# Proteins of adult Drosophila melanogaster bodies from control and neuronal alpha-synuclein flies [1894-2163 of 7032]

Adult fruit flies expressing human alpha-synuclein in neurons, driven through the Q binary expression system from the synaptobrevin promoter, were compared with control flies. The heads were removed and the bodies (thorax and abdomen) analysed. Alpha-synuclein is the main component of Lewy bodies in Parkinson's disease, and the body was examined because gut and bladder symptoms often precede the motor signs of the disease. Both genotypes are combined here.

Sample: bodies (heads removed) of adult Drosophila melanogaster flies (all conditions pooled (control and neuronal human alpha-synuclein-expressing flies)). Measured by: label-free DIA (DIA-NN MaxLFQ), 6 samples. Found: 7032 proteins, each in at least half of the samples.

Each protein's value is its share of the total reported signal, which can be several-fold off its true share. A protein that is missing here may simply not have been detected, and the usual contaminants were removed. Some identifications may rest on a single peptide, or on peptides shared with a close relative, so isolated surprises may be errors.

| gene | description | abundance (ppm) |
| --- | --- | --- |
| Ugt49C1 | UDP-glucuronosyltransferase | 48 |
| La | La protein homolog | 48 |
| Sfp26Ac | MIP07141p | 48 |
| Sec22 | Secretory 22, isoform B | 48 |
| Pif1B | FI03639p | 47 |
| CG10727 | Uncharacterized protein, isoform A | 47 |
| CG5340 | LD12611p | 47 |
| mRpL44 | Mitochondrial ribosomal protein L44 | 47 |
| Dmel\CG3610 | FI21290p1 | 47 |
| CSN3 | COP9 signalosome complex subunit 3 | 47 |
| Gga | Golgi-localized, gamma-adaptin ear containing, ARF binding protein | 47 |
| Ugt37A2 | UDP-glycosyltransferase family 37 member A2 | 47 |
| Gar1 | H/ACA ribonucleoprotein complex subunit 1 | 47 |
| Tsp42Eb | Tetraspanin | 47 |
| Dmel\CG6067 | Peptidase S1 domain-containing protein | 47 |
| OXA1L | BcDNA.GH02220 | 47 |
| Myo31DF | Unconventional myosin ID | 47 |
| bol | Protein boule | 47 |
| Sfp53D | GEO11767p1 | 47 |
| PMP34 | Peroxisomal membrane protein 34, isoform A | 47 |
| NP15.6 | Complex I-ESSS | 47 |
| sqh | Myosin regulatory light chain sqh | 47 |
| Dmel\CG6230 | FI03653p | 47 |
| HisRS | Histidine--tRNA ligase | 47 |
| Dmel\CG6330 | GH09623p | 47 |
| EMC6 | ER membrane protein complex subunit 6 | 47 |
| Vps2 | RH72336p | 47 |
| Gpat4 | Glycerol-3-phosphate acyltransferase 4, isoform D | 47 |
| Rpe | Ribulose-phosphate 3-epimerase | 46 |
| Dmel\CG6733 | N-acyl-aliphatic-L-amino acid amidohydrolase | 46 |
| Ubc6 | Ubiquitin-conjugating enzyme E2-17 kDa | 46 |
| Rab18 | GH11193p | 46 |
| l(2)k04810 | Lysozyme | 46 |
| Ttc1 | Tetratricopeptide repeat protein 1 | 46 |
| Ipo9 | Importin-9 | 46 |
| RagA-B | GH04846p | 46 |
| Dmel\CG17562 | Fatty acyl-CoA reductase | 46 |
| Dnaaf5 | Dynein axonemal assembly factor 5 | 46 |
| Cortactin | Cortactin, isoform A | 46 |
| Dmel\CG14275 | Protein quiver | 46 |
| Dmel\CG9812 | Uncharacterized protein, isoform D | 46 |
| NEST:bs21e09 | Mitochondrial pyruvate carrier | 46 |
| DPCoAC | Dephosphocoenzyme A carrier, isoform A | 46 |
| Trabd | RE12073p | 46 |
| nop5 | Nucleolar protein 58 | 46 |
| Gclc | Glutamate--cysteine ligase | 46 |
| Clic | Chloride intracellular channel Clic | 46 |
| Elp5 | Elongator complex protein 5 | 46 |
| Dmel\CG11892 | GH09761p | 46 |
| GstE10 | Glutathione S transferase E10, isoform A | 46 |
| Mccc2 | Probable methylcrotonoyl-CoA carboxylase beta chain, mitochondrial | 46 |
| veil | 5'-nucleotidase | 46 |
| lectin-28C | Lectin type C | 46 |
| EndoGI | Endonuclease G inhibitor, isoform A | 46 |
| Dmel\CG3226 | Calcyclin-binding protein | 46 |
| PSMG1 | Proteasome assembly chaperone 1 | 46 |
| anon-EST:Posey161 | GEO07179p1 | 46 |
| CT16527 | GH04232p | 46 |
| mtd | Mustard, isoform V | 46 |
| cg1316 | RE70333p | 46 |
| Dmel\CG3739 | Serine protease K12H4.7 | 46 |
| Dmel\CG1416 | LD43819p | 46 |
| Dis3 | Dis3, isoform A | 45 |
| alphaSnap | Alpha-soluble NSF attachment protein | 45 |
| Pex3 | Peroxisomal assembly protein PEX3 | 45 |
| Efhc1.1 | EF-hand domain containing 1.1 | 45 |
| Ccdc56 | Cytochrome c oxidase assembly factor 3, mitochondrial | 45 |
| alpha-Est1 | Alpha-Esterase-1 | 45 |
| GstT3 | Glutathione S transferase T3, isoform B | 45 |
| Pss | Phosphatidylserine synthase | 45 |
| alpha-Est5 | Alpha-Esterase-5, isoform B | 45 |
| alph | Alphabet, isoform E | 45 |
| Klc | Kinesin light chain | 45 |
| nes | Lysophospholipid acyltransferase 5 | 45 |
| IMP | Inositol-1-monophosphatase | 45 |
| Dmel\CG31419 | Secreted protein | 45 |
| COX4L | Cytochrome c oxidase subunit 4 | 45 |
| v | Tryptophan 2,3-dioxygenase | 45 |
| CG13621 | BolA-like protein DDB_G0274169 | 45 |
| PIG-B | GPI mannosyltransferase 3 | 45 |
| Jhbp14 | BcDNA.GH05536 | 44 |
| Sfp38D | Seminal fluid protein 38D | 44 |
| lark | RNA-binding protein lark | 44 |
| Coq6 | Ubiquinone biosynthesis monooxygenase COQ6, mitochondrial | 44 |
| anon-WO0140519.42 | GH12158p | 44 |
| Dmel\CG6583 | Protein quiver | 44 |
| Dmel\CG31769 | RH26533p | 44 |
| Dmel\CG13309 | Chitin-binding type-2 domain-containing protein | 44 |
| AGO1 | Argonaute-1, isoform A | 44 |
| mRpS23 | Mitochondrial ribosomal protein S23 | 44 |
| stac | Protein unc-13 homolog 4B | 44 |
| mRpS29 | Small ribosomal subunit protein mS29 | 44 |
| Nep2 | Neprilysin-2 | 44 |
| Dmel\CG1701 | Uncharacterized protein, isoform B | 44 |
| Targ2 | GH17661p | 44 |
| Dmel\CG5068 | Protein phosphatase methylesterase 1 | 44 |
| CG5707-RA | MIP21537p | 44 |
| dl | Embryonic polarity protein dorsal | 44 |
| BcDNA:GH22993 | Elongation of very long chain fatty acids protein | 44 |
| GstE1 | GH14654p | 44 |
| fon | Fondue, isoform B | 44 |
| NdufAF3 | NADH dehydrogenase [ubiquinone] 1 alpha subcomplex assembly factor 3 | 44 |
| poe | Protein purity of essence | 44 |
| Dmel\CG6628 | Venom allergen-1 | 44 |
| Spn77Ba | Serine protease inhibitor 77Ba | 44 |
| SP1173 | FI19426p1 | 44 |
| Dmel\CG4607 | RH58543p | 43 |
| wuho | tRNA (guanine-N(7)-)-methyltransferase non-catalytic subunit wuho | 43 |
| alpha-PheRS | Phenylalanine--tRNA ligase alpha subunit | 43 |
| TyrRS-m | Tyrosine--tRNA ligase, mitochondrial | 43 |
| Mtx2 | LD33138p | 43 |
| mRpL2 | Mitochondrial ribosomal protein L2 | 43 |
| Dmel\CG10353 | Anoctamin | 43 |
| Syx1A | Syntaxin-1A | 43 |
| MTA1-like | Metastasis associated 1-like, isoform D | 43 |
| Tom70 | FI03495p | 43 |
| uif | Uninflatable, isoform C | 43 |
| Phm | Peptidylglycine alpha-hydroxylating monooxygenase | 43 |
| EMC3 | ER membrane protein complex subunit 3 | 43 |
| Dmel\CG2663 | Uncharacterized protein, isoform A | 43 |
| Nadsyn | Glutamine-dependent NAD(+) synthetase | 43 |
| Dmel\CG33301 | Uncharacterized protein, isoform A | 43 |
| Coq7 | 5-demethoxyubiquinone hydroxylase, mitochondrial | 43 |
| Ncc69 | Sodium chloride cotransporter 69, isoform E | 43 |
| P5CDh2 | Delta-1-Pyrroline-5-carboxylate dehydrogenase 2, isoform A | 43 |
| Cp190 | Centrosome-associated zinc finger protein Cp190 | 43 |
| Polr2B | DNA-directed RNA polymerase II subunit RPB2 | 43 |
| Menl-1 | Malic enzyme | 43 |
| GstD3 | Inactive glutathione S-transferase D3 | 43 |
| Ref1 | LD24793p | 43 |
| Dlc90F | Dynein light chain Tctex-type | 43 |
| CG8635 | Zinc finger CCCH domain-containing protein 15 homolog | 43 |
| plh | IP08061p | 43 |
| SkpA | GEO01111p1 | 43 |
| mrva | Lysosomal dipeptide transporter MFSD1 | 43 |
| vig2 | Vig2, isoform B | 43 |
| D1 | Chromosomal protein D1 | 42 |
| Acp53C14a | ACP53C14A | 42 |
| Akt | RAC serine/threonine-protein kinase | 42 |
| ArfGAP3 | ADP-ribosylation factor GTPase activating protein 3, isoform H | 42 |
| Dmel\CG31103 | MFS domain-containing protein | 42 |
| Dmel\CG15739 | RE04130p | 42 |
| Gfat2 | Glutamine--fructose-6-phosphate transaminase (isomerizing) | 42 |
| rb | AP-3 complex subunit beta | 42 |
| CIAPIN1 | Anamorsin homolog | 42 |
| Tig | Tiggrin | 42 |
| galectin | Galectin | 42 |
| par-1 | Non-specific serine/threonine protein kinase | 42 |
| Dbp80 | DEAD-box helicase Dbp80 | 42 |
| Src42A | Tyrosine-protein kinase Src42A | 42 |
| Dmel\CG1824 | Mitochondrial potassium channel ATP-binding subunit | 42 |
| yip7 | Machete | 42 |
| Tailor | Terminal uridylyltransferase Tailor | 42 |
| Cyp12b2 | Probable cytochrome P450 12b2, mitochondrial | 42 |
| Arp2 | Actin-related protein 2 | 42 |
| Dmel\CG10413 | Solute carrier family 12 member 9 | 42 |
| Srp54 | LD29830p | 42 |
| pic | DNA damage-binding protein 1 | 42 |
| ARY | Aldehyde reductase Y, isoform D | 42 |
| BG:DS00797.2 | Glucose-6-phosphate 1-epimerase | 42 |
| mge | Mitochondrial import receptor subunit TOM22 homolog | 42 |
| EMC2B | ER membrane protein complex subunit 2 | 42 |
| Esyt2 | Extended synaptotagmin-like protein 2, isoform C | 42 |
| puml | Pummelig, isoform A | 42 |
| Dmel\CG4520 | IP11229p | 42 |
| P58IPK | LD25575p | 42 |
| MCU | Calcium uniporter protein, mitochondrial | 42 |
| Tmem126 | Transmembrane protein 126 | 42 |
| Dmel\CG1371 | Nodal modulator 3 | 42 |
| Ptcd3 | Small ribosomal subunit protein mS39 | 42 |
| NimB2 | HL01444p | 42 |
| YME1L | ATP-dependent zinc metalloprotease YME1L | 42 |
| stnB | Protein stoned-B | 42 |
| Dmel\CG42353 | GH03748p1 | 42 |
| Spn27A | Serine protease inhibitor 27A | 42 |
| mora | Cysteine and histidine-rich domain-containing protein morgana | 42 |
| ImpL2 | Neural/ectodermal development factor IMP-L2 | 42 |
| Dmel\CG10098 | LD30995p | 42 |
| shrb | Charged multivesicular body protein 4 | 41 |
| Nmdmc | Bifunctional methylenetetrahydrofolate dehydrogenase/cyclohydrolase, mitochondrial | 41 |
| Dmel\CG17292 | GH01208p | 41 |
| bug | Bunker gear | 41 |
| Daao2 | D-amino acid oxidase 2, isoform A | 41 |
| CG9132 | NECAP-like protein CG9132 | 41 |
| Tsp42Ei | Tetraspanin | 41 |
| cpa | F-actin-capping protein subunit alpha | 41 |
| Prx6005 | Peroxiredoxin 6005 | 41 |
| Dmel\CG11811 | Guanylate kinase | 41 |
| CkIIalpha | Casein kinase II subunit alpha | 41 |
| Agps | Alkylglycerone-phosphate synthase | 41 |
| Atox1 | Antioxidant 1 copper chaperone, isoform B | 41 |
| tomboy20 | TOMM20-like protein 1 | 41 |
| Tbcd | Tubulin-specific chaperone D | 41 |
| Nup214 | Nuclear pore complex protein Nup214 | 41 |
| Npc1a | Niemann-Pick type C-1a, isoform A | 41 |
| Arl2 | ADP-ribosylation factor-like protein 2 | 41 |
| Lfg | AT21555p | 41 |
| Dmel\CG14445 | Uncharacterized protein, isoform C | 41 |
| Dmel\CG17349 | GH16267p | 41 |
| Dmel\CG30122 | Uncharacterized protein, isoform C | 41 |
| Dmel\CG34129 | Male accessory gland protein | 41 |
| Synj | Phosphoinositide 5-phosphatase | 41 |
| Ccs | Superoxide dismutase | 41 |
| MAP1A | Methionine aminopeptidase | 41 |
| Dic2 | Dicarboxylate carrier 2 | 40 |
| Ssu72 | Protein-serine/threonine phosphatase | 40 |
| Marf | Transmembrane GTPase Marf | 40 |
| mRpL19 | Large ribosomal subunit protein bL19m | 40 |
| Hmgcl | Hydroxymethylglutaryl-CoA lyase | 40 |
| Dmel\CG11737 | RE12402p | 40 |
| Dcr-2 | Endoribonuclease Dcr-2 | 40 |
| crim | UPAR/Ly6 domain-containing protein crim | 40 |
| UQCR-11 | Cytochrome b-c1 complex subunit 6 | 40 |
| Snap25 | Synaptosomal-associated protein 25 | 40 |
| Usp7 | Ubiquitin carboxyl-terminal hydrolase 7 | 40 |
| etaTry | Trypsin eta | 40 |
| Tango5 | FI17817p1 | 40 |
| CG9332 | Glyoxylate reductase/hydroxypyruvate reductase | 40 |
| Gmppb | Mannose-1-phosphate guanylyltransferase catalytic subunit beta | 40 |
| HtrA2 | Serine protease HTRA2, mitochondrial | 40 |
| rl | Mitogen-activated protein kinase ERK-A | 40 |
| c12.2 | C12.2, isoform B | 40 |
| Sec24AB | Secretory 24AB, isoform A | 40 |
| elm | Ethanol sensitive with low memory, isoform A | 40 |
| Dmel\CG3734 | RE36938p | 40 |
| Stt3A | Dolichyl-diphosphooligosaccharide--protein glycotransferase | 40 |
| Psi | P-element somatic inhibitor, isoform C | 40 |
| Vha36-3 | V-type proton ATPase subunit D 2 | 40 |
| Ykt6 | LD34211p | 40 |
| Dmel\CG5131 | Mitochondrial inner membrane protease ATP23 | 40 |
| dome | Cytokine receptor | 40 |
| Fmo-1 | Flavin-containing monooxygenase | 40 |
| Rat1 | 5'-3' exoribonuclease 2 homolog | 40 |
| Dmel\CG4335 | Epsilon-trimethyllysine 2-oxoglutarate dioxygenase | 40 |
| DCTN2-p50 | Dynactin subunit 2 | 40 |
| Srr | L-serine deaminase | 40 |
| UbcE2H | Ubiquitin-conjugating enzyme E2 H | 40 |
| 15010468 | Haloacid dehalogenase-like hydrolase domain-containing protein 2 | 40 |
| Yif1 | Yip1d-interacting factor 1, isoform C | 40 |
| SKI3 | LP07472p | 39 |
| Dad1 | Dolichyl-diphosphooligosaccharide--protein glycosyltransferase subunit DAD1 | 39 |
| Rheb | GTP-binding protein Rheb homolog | 39 |
| Tep3 | TEP1-F | 39 |
| SC35 | LD32469p | 39 |
| Fis1 | Mitochondrial fission 1 protein | 39 |
| Ppm1 | protein-serine/threonine phosphatase | 39 |
| Dmel\CG9394 | RH02475p | 39 |
| Dmel\CG32026 | Probable isocitrate dehydrogenase [NAD] subunit alpha, mitochondrial | 39 |
| CG9966 | IP13478p | 39 |
| Rad23 | UV excision repair protein RAD23 | 39 |
| Tango2 | Transport and Golgi organization protein 2 | 39 |
| Dmel\CG10064 | WD_REPEATS_REGION domain-containing protein | 39 |
| l(2)SH0542 | IP20706p | 39 |
| CG5356 | U6 snRNA-associated Sm-like protein LSm4 | 39 |
| BcDNA:RH42907 | MIP21654p | 39 |
| t | Beta-alanyl-dopamine/carcinine hydrolase | 39 |
| CG9112 | Reticulocalbin-3 | 39 |
| Rbf | Retinoblastoma family protein | 39 |
| Pripl4 | Uncharacterized protein, isoform C | 39 |
| CG7601 | Dehydrogenase/reductase SDR family protein 7-like | 39 |
| Sph242 | Phenoloxidase-activating factor 2 | 39 |
| CG5065 | Putative fatty acyl-CoA reductase CG5065 | 39 |
| twf | Twinfilin | 39 |
| Vajk2 | RH04334p | 39 |
| mt:CoIII | Cytochrome c oxidase subunit 3 | 39 |
| lic | Licorne | 39 |
| CG1733 | LD47544p | 39 |
| alpha-Est10 | Carboxylic ester hydrolase | 39 |
| NitFhit | Nitrilase and fragile histidine triad fusion protein NitFhit | 39 |
| msps | Protein mini spindles | 39 |